# Uqcc3, Ubiquinol-cytochrome-c reductase complex assembly factor 3 in Mus musculus [Q8K2T4]

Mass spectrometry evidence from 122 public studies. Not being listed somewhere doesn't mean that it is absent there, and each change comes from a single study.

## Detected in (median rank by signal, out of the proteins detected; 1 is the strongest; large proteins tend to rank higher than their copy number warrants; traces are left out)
* large intestine  rank 1800 of 7300 (1 study)
* intestinal crypts  rank 1400 of 4100 (1 study)
* cardiomyocytes  rank 1900 of 5800 (2 studies, 1800 to 2100)
* skeletal muscle  rank 1700 of 3700 (5 studies, 1100 to 3800)
* brown adipose tissue  rank 2200 of 5600 (6 studies, 1700 to 3800)
* intestinal epithelial cells  rank 2600 of 7300 (1 study)
* heart  rank 2200 of 4600 (15 studies, middle half 1900 to 2600)
* gastrocnemius muscle  rank 2300 of 4700 (2 studies, 1900 to 2700)
* cerebellum  rank 2700 of 6200 (4 studies, 2100 to 3600)
* heart left ventricle  rank 2400 of 4600 (2 studies, 2200 to 2600)
* right ventricle  rank 2600 of 4900 (3 studies, 2200 to 3000)
* lung adenocarcinoma cells  rank 2800 of 5500 (1 study)
* left ventricle  rank 2700 of 4900 (4 studies, 2000 to 3300)
* stomach  rank 3500 of 7700 (2 studies, 1500 to 5500)
* liver  rank 3100 of 5800 (26 studies, middle half 2300 to 3800)
* subcutaneous white adipose tissue  rank 3200 of 6100 (1 study)
* kidney  rank 3300 of 6600 (10 studies, middle half 3100 to 4400)
* olfactory bulb  rank 2500 of 3600 (1 study)
* colon epithelial cells  rank 3400 of 6800 (1 study)
* mIMCD3 cells  rank 3100 of 5400 (1 study)
* ovary  rank 3800 of 7900 (1 study)
* colon (Mus musculus with Citrobacter rodentium)  rank 3000 of 4700 (1 study)
* gonadal adipose tissue  rank 3500 of 6400 (1 study)
* round spermatids  rank 3700 of 7000 (1 study)
* small intestine  rank 3400 of 6000 (2 studies, 2400 to 4500)
* testis  rank 4100 of 8500 (2 studies, 3500 to 4600)
* brain  rank 3900 of 7500 (7 studies, 2300 to 6300)
* striatum  rank 3900 of 7800 (1 study)
* hippocampus  rank 3400 of 5500 (3 studies, 3100 to 3500)
* kidney tubules  rank 3800 of 6600 (1 study)
* CD8+ T cells  rank 4100 of 7300 (2 studies, 3300 to 4800)
* spleen  rank 4300 of 8200 (6 studies, 2800 to 6000)
* astrocytes  rank 3500 of 5500 (1 study)
* diaphragm  rank 3800 of 6100 (1 study)
* embryonic stem cells  rank 3900 of 6400 (9 studies, middle half 2900 to 4600)
* embryo  rank 3700 of 5700 (1 study)
* left atrium  rank 3800 of 5500 (1 study)
* colon  rank 5000 of 9400 (2 studies, 4500 to 5500)
* B16 cells  rank 3900 of 5600 (1 study)
* gonadal white adipocytes  rank 4500 of 7600 (1 study)
* bone marrow  rank 4100 of 6200 (1 study)
* lung  rank 5000 of 8800 (4 studies, 2700 to 5900)
* pancreatic cancer cells  rank 4500 of 7100 (1 study)
* spermatogonia  rank 4600 of 7300 (1 study)
* intestine  rank 4800 of 7800 (2 studies, 4500 to 5100)
* spermatocytes  rank 4700 of 7000 (1 study)
* anterior presomitic mesoderm  rank 5000 of 7500 (1 study)
* somites  rank 5000 of 7500 (1 study)
* glomeruli  rank 5800 of 9700 (1 study)
* MIN6 cells  rank 5500 of 8300 (1 study)
* subcutaneous adipose tissue  rank 5700 of 8700 (1 study)
* retina  rank 5400 of 7700 (1 study)
* visceral adipose tissue  rank 5900 of 8700 (1 study)

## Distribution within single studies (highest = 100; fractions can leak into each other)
* right ventricle 100, left ventricle 97, left atrium 16, right atrium 13
* kidney 100, liver 88, brain 57
* skeletal muscle 100, kidney 90, stomach 69, heart 56, down to bone marrow 15

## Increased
* activated vs naive — primary B cells from mouse lymph nodes — quantified only in Activated control (n=3)
* TLR9 ligand added vs none, in Rock1 knockout B cells stimulated with anti-IgM and anti-CD40 — splenic CD23+ B cells from mice, purified and stimulated in vitro — 1.6-fold (n=4)
* quizartinib (24 h) vs untreated — mouse Ba/F3 cells expressing FLT3-ITD with the insertion in the juxtamembrane domain — 2.4-fold (n=4)
* Emc3 knockout vs floxed control — brown adipose tissue of mice — 3.7-fold (n=3)
* muscle-specific Taz knockout vs wild type, both on high-fat control diet — gastrocnemius muscle of adult male mice — 1.9-fold (n=5)
* muscle-specific Taz knockout vs wild type, both on high-fat diet with fish oil — gastrocnemius muscle of adult male mice — 1.6-fold (n=4)
* Bud23 knockout (Mck-Cre) vs Cre-negative littermate control — hearts of 26-day-old Bud23 fl/fl mice — quantified only in Bud23 knockout (n=3)
* Barth syndrome model vs wild type, both given solvent — heart tissue of mice — 5.5-fold (n=3)
* 4 weeks vs 1 week of age — kidney of C57BL/6J mice — 1.9-fold (n=10)
* DEN-induced tumor vs saline-treated liver — mitochondria isolated from liver of adult C3H/HeJ mice — 2.4-fold (n=8)
* high-fat diet vs chow diet, both vehicle-treated — liver tissue of adult male C57BL/6N mice on a high-fat diet vs liver tissue of adult male C57BL/6N mice on a chow diet — 2.4-fold (n=3)
* high-fat diet vs chow diet, both vehicle-treated — ultrapure mitochondria isolated from liver of adult male C57BL/6N mice on a high-fat diet vs ultrapure mitochondria isolated from liver of adult male C57BL/6N mice on a chow diet — 2.3-fold (n=3)
* 4 weeks vs 1 week of age — liver of C57BL/6J mice — 4.7-fold (n=10)
* Lrrc58 knockdown vs scramble shRNA — liver of adult male C57BL/6J mice — 1.3-fold (n=7)
* cerulein-induced acute pancreatitis vs sham — pancreas of mice — 2-fold (n=6)
* chronic hypoxia vs standard chow diet (normoxia) — right ventricle of adult mice — 2-fold (n=4)
* early pachytene vs zygotene spermatocytes — sorted male germ cells from mouse testis — 1.8-fold (n=3)
* cold (5 °C) vs thermoneutral (30 °C), 3 weeks — subcutaneous white adipose tissue of male C57BL/6J mice — 2.2-fold (n=5)

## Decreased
* Myc knockout vs control — splenic follicular B cells from mice, sorted and activated in culture with anti-IgM and IL-4 for 24 h — 2.6-fold (n=3)
* GATA-2 -77 enhancer mutant vs wild type — FACS-sorted blood progenitor cells from mice — 1.6-fold (n=3)
* cold (6 °C) for 24 h vs thermoneutrality (30 °C) — crude mitochondrial fraction from brown adipose tissue of adult mice — 2-fold (n=3)
* C. rodentium-attached vs non-attached cells, CRM12 infection at 6 dpi — EpCAM+ colonic epithelial cells sorted from distal colon of C57BL/6 mice — 1.4-fold (n=3)
* 72 h of epiblast-like cell induction vs untreated — mouse embryonic stem cells (E14TG2a) differentiated towards epiblast-like cells — 2-fold (n=4)
* 2iL to serum/LIF for 7 days vs 2iL — mouse E14Tg2a embryonic stem cells — 2.8-fold (n=3)
* Elp3 knockout vs control, both DMSO — mouse EPP2 pancreatic cancer cells with doxycycline-induced Cas9 — 1.9-fold (n=5)
* Ssbp1 knockout vs control — ultrapure mitochondria isolated from hearts of 11-week-old mice — 3.4-fold (n=5)
* Ssbp1 knockout vs control — ultrapure mitochondria isolated from hearts of 17-week-old mice — 7-fold (n=5)
* ischemia-reperfusion injury vs sham, both on control diet — kidney of male mice — 1.6-fold (n=3)
* CCl4 vs olive oil control — liver of male C57BL/6 mice — 1.4-fold (n=3)
* IMT vs vehicle, both on a chow diet — liver tissue of adult male C57BL/6N mice on a chow diet — 6-fold (n=3)
* IMT vs vehicle, both on a high-fat diet — liver tissue of adult male C57BL/6N mice on a high-fat diet — 9.4-fold (n=3)
* IMT vs vehicle, both on a chow diet — ultrapure mitochondria isolated from liver of adult male C57BL/6N mice on a chow diet — 9.2-fold (n=3)
* IMT vs vehicle, both on a high-fat diet — ultrapure mitochondria isolated from liver of adult male C57BL/6N mice on a high-fat diet — 14-fold (n=3)
* postnatal day 10 vs day 5 — oocytes isolated from mouse ovaries — quantified only in P5 (n=6)
* 24 h 2D culture of primary hepatocytes vs whole liver — primary hepatocytes isolated from liver of adult male C57BL/6NTac mice and 2D-cultured vs liver of adult male C57BL/6NTac mice — quantified only in Liver (n=8)
* round spermatids vs late diplotene spermatocytes — sorted male germ cells from mouse testis — 2.2-fold (n=3)

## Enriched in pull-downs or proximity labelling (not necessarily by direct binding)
* ATG7(2) pull-down vs empty vector pull-down — anti-FLAG pull-downs from Atg7 knockout mouse embryonic fibroblasts — quantified only in ATG7(2) bait (n=3)
* HA ribosome pull-down vs control without HA, sham surgery — TRAP eluates from hearts of RiboTag mice — 2.2-fold (n=4)

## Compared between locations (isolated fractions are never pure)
* kidney vs brain — Mus musculus — 1.7-fold higher (n=2)
* left atrium vs left ventricle — heart tissue of mice — 5.5-fold lower (n=3)
* Lgr5-high cells vs Lgr5-low cells — Mus musculus — 1.9-fold higher (n=12)
* liver vs brain — Mus musculus — 1.5-fold higher (n=2)
* right atrium vs right ventricle — heart tissue of mice — 6.3-fold lower (n=3)